Central carbon metabolism of rat mesenchymal stem cells on BPTES-loaded versus plain titanium

Rat bone mesenchymal stem cells were grown for a week on plain titanium or on etched, aminated titanium coated with polydopamine that carried BPTES. BPTES is an inhibitor of glutaminase 1, which converts glutamine to glutamate to feed the citric acid cycle. The coating was designed to selectively kill senescent stem cells by starving them of glutaminolysis. Metabolites were measured by targeted LC-MS/MS.

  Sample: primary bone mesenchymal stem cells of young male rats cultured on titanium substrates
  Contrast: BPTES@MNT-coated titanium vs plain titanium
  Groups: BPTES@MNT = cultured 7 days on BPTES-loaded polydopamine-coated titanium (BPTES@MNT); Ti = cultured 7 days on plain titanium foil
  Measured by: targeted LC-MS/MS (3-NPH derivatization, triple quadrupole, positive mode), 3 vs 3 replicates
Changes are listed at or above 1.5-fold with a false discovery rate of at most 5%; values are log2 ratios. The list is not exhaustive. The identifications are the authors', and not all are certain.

Of 39 compounds tested, 2 were higher and 12 lower in “BPTES@MNT” than in “Ti”.

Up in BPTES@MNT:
  Isocitric acid	+1.1, 3/3 agree
  Succinic acid	+0.7, 3/3 agree

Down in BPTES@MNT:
  Glucose	-1.8, 3/3 agree
  Glucose 1-phosphate	-1.3, 3/3 agree
  Galactose	-1.3, 3/3 agree
  Glucose 6-phosphate	-1.2, 3/3 agree
  Fructose 6-phosphate	-1.2, 3/3 agree
  Itaconic acid	-1.0, 3/3 agree
  Malic acid	-0.9, 3/3 agree
  Glucosamine 6-phosphate	-0.9, 3/3 agree
  Fructose	-0.8, 3/3 agree
  Ribose 5-phosphate	-0.7, 3/3 agree
  Lipoic acid	-0.6, 3/3 agree
  Fumaric acid	-0.6, 3/3 agree

Glucose and the early glycolytic and pentose phosphate intermediates are lower on the BPTES surface, with glucose down more than threefold. Succinate and isocitrate are higher. The coated surface also differs from plain titanium by etching, amination and polydopamine, so not every difference need come from BPTES.